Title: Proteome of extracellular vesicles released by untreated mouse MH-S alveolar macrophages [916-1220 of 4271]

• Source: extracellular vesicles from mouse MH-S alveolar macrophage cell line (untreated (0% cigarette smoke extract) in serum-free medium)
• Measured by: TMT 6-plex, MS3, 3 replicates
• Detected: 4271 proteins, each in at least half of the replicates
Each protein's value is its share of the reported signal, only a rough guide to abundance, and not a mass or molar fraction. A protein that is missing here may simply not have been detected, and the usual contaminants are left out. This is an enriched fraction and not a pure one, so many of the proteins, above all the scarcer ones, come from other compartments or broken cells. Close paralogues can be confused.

916. V-type proton ATPase subunit F (Atp6v1f)  0.028%
917. Carboxypeptidase (Scpep1)  0.028%
918. Phosphoserine phosphatase (Psph)  0.028%
919. Protein CDV3 (Cdv3)  0.028%
920. Anion exchange protein (Slc4a7)  0.028%
921. Tripartite motif-containing 28 (Trim28)  0.028%
922. Transcription elongation regulator 1 (Tcerg1)  0.028%
923. Uncharacterized protein (Birc6)  0.028%
924. Uncharacterized protein (Rpn2)  0.028%
925. IST1 homolog (Ist1)  0.028%
926. DnaJ (Hsp40) homolog, subfamily C, member 8 (Dnajc8)  0.028%
927. Dihydrofolate reductase (Dhfr)  0.028%
928. NADH-cytochrome b5 reductase 3 (Cyb5r3)  0.028%
929. Retinoic acid early-inducible protein 1-beta (Raet1b)  0.028%
930. Proteasome subunit beta type-2 (Psmb2)  0.028%
931. Erbb2ip protein (Erbb2ip)  0.028%
932. PEST proteolytic signal-containing nuclear protein (Pcnp)  0.028%
933. Beta-2-microglobulin (B2m)  0.028%
934. AP complex subunit beta (Ap1b1)  0.028%
935. Phosphatidylinositol-3-phosphatase SAC1 (Sacm1l)  0.028%
936. Uncharacterized protein (Acat1)  0.027%
937. Exocyst complex component 1 (Exoc1)  0.027%
938. Serine/threonine-protein kinase WNK1 (Wnk1)  0.027%
939. Cleavage and polyadenylation specificity factor subunit 6 (Cpsf6)  0.027%
940. Band 4.1-like protein 1 (Epb4.1l1)  0.027%
941. Glycine amidinotransferase, mitochondrial (Gatm)  0.027%
942. Large ribosomal subunit protein eL38 (Rpl38)  0.027%
943. Ras-related protein Rap-2 (Rap2b)  0.027%
944. Protein FAM50A (Fam50a)  0.027%
945. Eif3j protein (Eif3j2)  0.027%
946. COP9 signalosome complex subunit 7a (Cops7a)  0.027%
947. 2'-5'-oligoadenylate synthase 1A (Oas1a)  0.027%
948. Lymphokine-activated killer T-cell-originated protein kinase (Pbk)  0.027%
949. Formin-binding protein 1 (Fnbp1)  0.027%
950. Trafficking protein particle complex 8 (Trappc8)  0.027%
951. Synaptobrevin homolog YKT6 (Ykt6)  0.027%
952. Lysosomal acid glucosylceramidase (Gba1)  0.027%
953. COP9 signalosome complex subunit 5 (Cops5)  0.027%
954. Replication factor C subunit 1 (Rfc1)  0.027%
955. MKIAA4106 protein (Cul2)  0.027%
956. Tropomodulin-3 (Tmod3)  0.027%
957. Cysteine and histidine-rich domain-containing protein 1 (Chordc1)  0.027%
958. Acetyl-Coenzyme A acetyltransferase 3 (Acat3)  0.027%
959. Peptidyl-prolyl cis-trans isomerase (Ppih)  0.027%
960. MKIAA0281 protein (Elmo1)  0.027%
961. Ubiquitin carboxyl-terminal hydrolase 24 (Usp24)  0.027%
962. Tropomodulin-1 (Tmod1)  0.027%
963. MCG21131, isoform CRA_a (Srsf3)  0.027%
964. FACT complex subunit SSRP1 (Ssrp1)  0.027%
965. Histone H1.1 (H1-1)  0.027%
966. Phospholipase A2 (Pla2g4a)  0.027%
967. Copine-1 (Cpne1)  0.027%
968. Spectrin alpha chain, non-erythrocytic 1 (Sptan1)  0.027%
969. Ras-related C3 botulinum toxin substrate 2 (Rac2)  0.026%
970. WD repeat-containing protein 5 (Wdr5)  0.026%
971. Proteasome subunit beta (Psmb1)  0.026%
972. Amidophosphoribosyltransferase (Ppat)  0.026%
973. Transcription elongation factor SPT5 (Supt5h)  0.026%
974. Galectin-3-binding protein (Lgals3bp)  0.026%
975. Beta-hexosaminidase (Hexa)  0.026%
976. Serine/arginine-rich splicing factor 6 (Srsf6)  0.026%
977. AP-2 complex subunit alpha (Ap2a2)  0.026%
978. Synaptosomal-associated protein 23 (Snap23)  0.026%
979. Histone deacetylase 1 (Hdac1)  0.026%
980. Protein kinase, cAMP dependent regulatory, type II alpha (Prkar2a)  0.026%
981. Peptidyl-prolyl cis-trans isomerase NIMA-interacting 4 (Pin4)  0.026%
982. ELAV-like protein (Elavl1)  0.026%
983. 9630033F20Rik protein (9630033F20Rik)  0.026%
984. AP2-associated protein kinase 1 (Aak1)  0.026%
985. Uncharacterized protein (Rrm2)  0.026%
986. Pre-mRNA-processing factor 6 (Prpf6)  0.026%
987. Small ribosomal subunit protein eS27 (Rps27)  0.026%
988. Uncharacterized protein (Trim25)  0.026%
989. Acid phosphatase 1, soluble (Acp1)  0.026%
990. Kinectin (Ktn1)  0.026%
991. DNA helicase (Mcm4)  0.026%
992. Proteasome subunit beta (Psmb10)  0.026%
993. Epoxide hydrolase (Ephx1)  0.026%
994. ADP-sugar pyrophosphatase (Nudt5)  0.026%
995. Copper transport protein ATOX1 (Atox1)  0.026%
996. Ubiquitin-like protein NEDD8 (Nedd8)  0.026%
997. GDP-mannose 4,6 dehydratase (Gmds)  0.026%
998. YTH domain-containing family protein 1 (Ythdf1)  0.026%
999. Histone H2A (Hist2h2aa2)  0.026%
1000. Importin subunit alpha (Kpna2)  0.026%
1001. ADP-ribosylation factor-like protein 8B (Arl8b)  0.026%
1002. Golgi apparatus protein 1 (Glg1)  0.025%
1003. Glycogenin (Gyg)  0.025%
1004. Rps6ka3 protein (Rps6ka3)  0.025%
1005. Cytospin-B (Specc1)  0.025%
1006. Small acidic protein (Smap)  0.025%
1007. Neurogenic locus notch homolog protein 2 (Notch2)  0.025%
1008. Uncharacterized protein (Etf1)  0.025%
1009. MCG141091, isoform CRA_a (Txnl4a)  0.025%
1010. Centrosomal protein of 55 kDa (Cep55)  0.025%
1011. Zinc transporter ZIP6 (Slc39a6)  0.025%
1012. DENN domain-containing protein 4C (Dennd4c)  0.025%
1013. Mitogen-activated protein kinase (Mapk1)  0.025%
1014. Kras protein (Kras)  0.025%
1015. RNA transcription, translation and transport factor protein (RTRAF)  0.025%
1016. NHS-like protein 3 (Nhsl3)  0.025%
1017. 40S ribosomal protein S28 (Rps28)  0.025%
1018. Dip2c protein (Dip2c)  0.025%
1019. Nucleoside diphosphate kinase (Nme1)  0.025%
1020. Serine/threonine-protein kinase 24 (Stk24)  0.025%
1021. Uncharacterized protein (Nploc4)  0.025%
1022. Bifunctional 3'-phosphoadenosine 5'-phosphosulfate synthase 1 (Papss1)  0.025%
1023. Sister chromatid cohesion protein PDS5 homolog B (Pds5b)  0.025%
1024. 6-phosphogluconolactonase (Pgls)  0.025%
1025. Craniofacial development protein 1 (Cfdp1)  0.025%
1026. KH domain-containing, RNA-binding, signal transduction-associated protein 1 (Khdrbs1)  0.025%
1027. Serine/arginine-rich-splicing factor 1 (Srsf1)  0.025%
1028. MKIAA4114 protein (Picalm)  0.025%
1029. JNK-interacting leucine zipper protein long form (Spag9)  0.025%
1030. Eukaryotic initiation factor 4A-III (Eif4a3)  0.025%
1031. mRNA export factor (Rae1)  0.025%
1032. Phospholipid hydroperoxide glutathione peroxidase GPX4 (Gpx4)  0.025%
1033. Uncharacterized protein (Zyx)  0.025%
1034. Regulation of nuclear pre-mRNA domain-containing protein 1B (Rprd1b)  0.024%
1035. Peptidyl-prolyl cis-trans isomerase FKBP5 (Fkbp5)  0.024%
1036. Uncharacterized protein (Msr1)  0.024%
1037. Serine/threonine-protein phosphatase 5 (Ppp5c)  0.024%
1038. Glycogen [starch] synthase, muscle (Gys1)  0.024%
1039. Golgin subfamily A member 3 (Golga3)  0.024%
1040. La-related protein 1 (Larp1)  0.024%
1041. DNA ligase (Lig1)  0.024%
1042. Casp7 protein (Casp7)  0.024%
1043. Ubiquitin carboxyl-terminal hydrolase isozyme L5 (Uchl5)  0.024%
1044. Low affinity immunoglobulin gamma Fc region receptor III-A (Fcgr4)  0.024%
1045. Guanine nucleotide-binding protein G(i) subunit alpha-3 (Gnai3)  0.024%
1046. Elongation factor Tu, mitochondrial (Tufm)  0.024%
1047. SH3 domain-containing protein 21 (Sh3d21)  0.024%
1048. Uncharacterized protein (Nup155)  0.024%
1049. ATP-dependent RNA helicase DDX42 (Ddx42)  0.024%
1050. Uncharacterized protein (Snx3)  0.024%
1051. DNA-directed RNA polymerase II subunit RPB2 (Polr2b)  0.024%
1052. Dynein light chain (Dynll1)  0.024%
1053. SEC24 related gene family, member C (S. cerevisiae), isoform CRA_a (Sec24c)  0.024%
1054. WD repeat-containing protein 48 (Wdr48)  0.024%
1055. Protein phosphatase 1 regulatory subunit 7 (Ppp1r7)  0.024%
1056. Macrophage mannose receptor 1 (Mrc1)  0.024%
1057. Alpha-galactosidase A (Gla)  0.024%
1058. Ras association (RalGDS/AF-6) and pleckstrin homology domains 1 (Raph1)  0.024%
1059. Sepiapterin reductase (Spr)  0.024%
1060. Interferon-induced transmembrane protein 3 (Ifitm3)  0.024%
1061. Sec24-related gene family, member D (S. cerevisiae) (Sec24d)  0.024%
1062. UV excision repair protein RAD23 homolog B (Rad23b)  0.024%
1063. Developmentally-regulated GTP-binding protein 2 (Drg2)  0.024%
1064. P2X purinoceptor (P2rx7)  0.024%
1065. Golgin subfamily A member 4 (Golga4)  0.024%
1066. Liprin-beta-1 (Ppfibp1)  0.024%
1067. DNA repair protein Sfr1 (Sfr1)  0.024%
1068. 40S ribosomal protein S13 (Rps13)  0.024%
1069. Splicing factor U2AF 65 kDa subunit (U2af2)  0.024%
1070. Zinc finger CCCH domain-containing protein 15 (Zc3h15)  0.024%
1071. Glutathione synthetase (Gss)  0.024%
1072. Uncharacterized protein (S100a10)  0.024%
1073. Uncharacterized protein (Fbl)  0.024%
1074. 2'-5'-oligoadenylate synthase-like protein 1 (Oasl1)  0.023%
1075. Peroxisomal multifunctional enzyme type 2 (Hsd17b4)  0.023%
1076. Eukaryotic translation initiation factor 1 (Eif1)  0.023%
1077. Properdin (Cfp)  0.023%
1078. Transcriptional activator protein Pur-alpha (Pura)  0.023%
1079. UMP-CMP kinase 2, mitochondrial (Cmpk2)  0.023%
1080. Serine/threonine-protein phosphatase 2A activator (Ptpa)  0.023%
1081. Guanine deaminase (Gda)  0.023%
1082. Nucleoporin 153 (Nup153)  0.023%
1083. Tubulin-folding cofactor B (Tbcb)  0.023%
1084. cAMP-dependent protein kinase catalytic subunit alpha (Prkaca)  0.023%
1085. Flavin reductase (NADPH) (Blvrb)  0.023%
1086. Hydroxyacylglutathione hydrolase, mitochondrial (Hagh)  0.023%
1087. Aspartate aminotransferase, mitochondrial (Got2)  0.023%
1088. WASH complex subunit 4 (Washc4)  0.023%
1089. Proteasome subunit beta (Psmb7)  0.023%
1090. Myosin regulatory light chain 12B (Myl12b)  0.023%
1091. Tyrosine-protein phosphatase non-receptor type 11 (Ptpn11)  0.023%
1092. Junctional adhesion molecule A (F11r)  0.023%
1093. Apoptosis-inducing factor 1, mitochondrial (Aifm1)  0.023%
1094. Uncharacterized protein (Asph)  0.023%
1095. Proteasome adapter and scaffold protein ECM29 (Ecpas)  0.023%
1096. Polymerase delta-interacting protein 3 (Poldip3)  0.023%
1097. Beta-galactosidase (Glb1)  0.023%
1098. ADP/ATP translocase (Slc25a5)  0.023%
1099. FRY-like transcription coactivator (Fryl)  0.023%
1100. Voltage-dependent anion-selective channel protein 2 (Vdac2)  0.023%
1101. Heme oxygenase 2 (Hmox2)  0.023%
1102. Cullin-1 (Cul1)  0.023%
1103. N-acylglucosamine 2-epimerase (Renbp)  0.023%
1104. Ribosomal protein L18 (Rpl18)  0.023%
1105. Leucine-rich repeat-containing protein 59 (Lrrc59)  0.023%
1106. Signal recognition particle subunit SRP72 (Srp72)  0.022%
1107. Cullin-3 (Cul3)  0.022%
1108. AMP deaminase (Ampd3)  0.022%
1109. Prefoldin subunit 5 (Pfdn5)  0.022%
1110. TBC1 domain family member 15 (Tbc1d15)  0.022%
1111. E3 ubiquitin-protein ligase CHIP (Stub1)  0.022%
1112. Beta-enolase (Eno3)  0.022%
1113. Serine/threonine-protein phosphatase 2A 56 kDa regulatory subunit (Ppp2r5d)  0.022%
1114. Zinc transporter ZIP10 (Slc39a10)  0.022%
1115. Serine/threonine-protein phosphatase 4 regulatory subunit 3A (Smek1)  0.022%
1116. Ribosomal L1 domain-containing protein 1 (Rsl1d1)  0.022%
1117. Replication protein A2 (Rpa2)  0.022%
1118. Solute carrier family 2, facilitated glucose transporter member 1 (Slc2a1)  0.022%
1119. Leucine rich repeat containing 25 (Lrrc25)  0.022%
1120. MCG129810, isoform CRA_c (Pdxdc1)  0.022%
1121. Non-selective voltage-gated ion channel VDAC1 (Vdac1)  0.022%
1122. DNA mismatch repair protein (Msh2)  0.022%
1123. NEDD8-activating enzyme E1 catalytic subunit (Uba3)  0.022%
1124. Paxillin (Pxn)  0.022%
1125. Coatomer subunit epsilon (Cope)  0.022%
1126. DNA-directed RNA polymerase subunit (Polr2a)  0.022%
1127. Cytoplasmic dynein intermediate chain 2 isoform 2.2 (Dync1i2)  0.022%
1128. PC4 and SFRS1-interacting protein (Psip1)  0.022%
1129. Eukaryotic translation initiation factor 4 gamma 2 (Eif4g2)  0.022%
1130. Leucine-rich repeat flightless-interacting protein 2 (Lrrfip2)  0.022%
1131. Calcium/calmodulin-dependent protein kinase type II subunit delta (Camk2d)  0.022%
1132. Fc gamma receptor III (Fcgr3)  0.022%
1133. Uncharacterized protein (Ctnnbl1)  0.022%
1134. SWI/SNF complex subunit SMARCC1 (Smarcc1)  0.022%
1135. Caspase-1 (Casp1)  0.022%
1136. UBX domain-containing protein 4 (Ubxn4)  0.022%
1137. 26S proteasome non-ATPase regulatory subunit 7 (Psmd7)  0.022%
1138. Mixed lineage kinase domain-like protein (Mlkl)  0.022%
1139. Macrophage migration inhibitory factor (Mif)  0.022%
1140. La-related protein 4 (Larp4)  0.022%
1141. Protein SEC13 homolog (Sec13)  0.022%
1142. Signal transducer and activator of transcription 3 (Stat3)  0.022%
1143. Cysteine and glycine-rich protein 1 (Csrp1)  0.022%
1144. Peptidyl-prolyl cis-trans isomerase B (Ppib)  0.021%
1145. Catalase (Cat)  0.021%
1146. Serine/threonine-protein kinase 4 (Stk4)  0.021%
1147. Abl interactor 1 (Abi1)  0.021%
1148. Tanc1 protein (Tanc1)  0.021%
1149. Thyroid hormone receptor-associated protein 3 (Thrap3)  0.021%
1150. Proteasome subunit beta (Psmb3)  0.021%
1151. Vacuolar protein sorting-associated protein 18 homolog (Vps18)  0.021%
1152. Heme-binding protein 1 (Hebp1)  0.021%
1153. FK506-binding protein 15 (Fkbp15)  0.021%
1154. Large ribosomal subunit protein uL29 (Rpl35)  0.021%
1155. Arpin (Arpin)  0.021%
1156. Uroporphyrinogen decarboxylase (Urod)  0.021%
1157. Protein DEK (Dek)  0.021%
1158. Calpain-2 catalytic subunit (Capn2)  0.021%
1159. Eukaryotic translation initiation factor 6 (Eif6)  0.021%
1160. General transcription factor IIF subunit 1 (Gtf2f1)  0.021%
1161. Citrate synthase, mitochondrial (Cs)  0.021%
1162. Branched-chain-amino-acid aminotransferase (Bcat1)  0.021%
1163. Uncharacterized protein (Wbp11)  0.021%
1164. Cytosolic purine 5'-nucleotidase (Nt5c2)  0.021%
1165. LIM and senescent cell antigen-like-containing domain protein (Lims1)  0.021%
1166. Cyclin-dependent kinase 1 (Cdk1)  0.021%
1167. Isocitrate dehydrogenase [NAD] subunit alpha, mitochondrial (Idh3a)  0.021%
1168. AP-1 complex subunit gamma (Ap1g1)  0.021%
1169. Uncharacterized protein (Ilf2)  0.021%
1170. Replication protein A 14 kDa subunit (Rpa3)  0.021%
1171. Phosphatidylinositol 3,4,5-trisphosphate 5-phosphatase 2 (Inppl1)  0.021%
1172. Lymphocyte antigen 75 (Ly75)  0.021%
1173. Proteasome subunit beta type-4 (Psmb4)  0.021%
1174. Calcium-binding protein 39 (Cab39)  0.021%
1175. RNA polymerase II-associated protein 3 (Rpap3)  0.021%
1176. Cell division cycle 5-like protein (Cdc5l)  0.021%
1177. Glycerol-3-phosphate phosphatase (Pgp)  0.021%
1178. N-myc-interactor (Nmi)  0.021%
1179. Anillin (Anln)  0.021%
1180. 3-mercaptopyruvate sulfurtransferase (Mpst)  0.021%
1181. Protein arginine N-methyltransferase 5 (Prmt5)  0.021%
1182. Tissue specific transplantation antigen P35B (Tsta3)  0.021%
1183. Ras-related protein Rab-5A (Rab5a)  0.021%
1184. ADP-ribosylation factor 6 (Arf6)  0.021%
1185. Uncharacterized protein (Gltp)  0.021%
1186. Adenylosuccinate synthetase isozyme 2 (Adss2)  0.021%
1187. MKIAA0666 protein (Daam1)  0.021%
1188. Delta-aminolevulinic acid dehydratase (Alad)  0.021%
1189. Endothelial differentiation-related factor 1 (Edf1)  0.02%
1190. AP-3 complex subunit delta-1 (Ap3d1)  0.02%
1191. tRNA (uracil-5-)-methyltransferase homolog A (Trmt2a)  0.02%
1192. Bromodomain and WD repeat domain containing 2, isoform CRA_a (Wdr11)  0.02%
1193. m7GpppX diphosphatase (Dcps)  0.02%
1194. UBX domain-containing protein 1 (Ubxn1)  0.02%
1195. Serine hydroxymethyltransferase, mitochondrial (Shmt2)  0.02%
1196. E3 ubiquitin-protein ligase RNF114 (Rnf114)  0.02%
1197. Elongation factor G, mitochondrial (Gfm1)  0.02%
1198. Enhancer of rudimentary homolog (Erh)  0.02%
1199. Leucyl-cystinyl aminopeptidase (Lnpep)  0.02%
1200. Cellular nucleic acid binding protein, isoform CRA_a (Cnbp)  0.02%
1201. Elongator complex protein 1 (Elp1)  0.02%
1202. U4/U6.U5 tri-snRNP-associated protein 1 (Sart1)  0.02%
1203. GTP-binding protein 1 (Gtpbp1)  0.02%
1204. AMP deaminase 2 (Ampd2)  0.02%
1205. Methylthioribulose-1-phosphate dehydratase (Apip)  0.02%
1206. Kinase D-interacting substrate 220 (Kidins220)  0.02%
1207. Coatomer subunit gamma-2 (Copg2)  0.02%
1208. Cell cycle and apoptosis regulator protein 2 (Ccar2)  0.02%
1209. Uncharacterized protein (Rbm39)  0.02%
1210. Teneurin-4 (Tenm4)  0.02%
1211. Neuropilin-1 (Nrp1)  0.02%
1212. Amylo-1,6-glucosidase, 4-alpha-glucanotransferase (Agl)  0.02%
1213. Small ubiquitin-related modifier 2 (Sumo2)  0.02%
1214. Charged multivesicular body protein 3 (Chmp3)  0.02%
1215. Histone cluster 1, H1c (Hist1h1c)  0.02%
1216. Zinc finger protein ZPR1 (Zpr1)  0.02%
1217. Dedicator of cytokinesis protein 2 (Dock2)  0.02%
1218. Uncharacterized protein (Cops3)  0.02%
1219. NHP2-like protein 1 (Snu13)  0.02%
1220. TBC1 domain family member 2A (Tbc1d2)  0.02%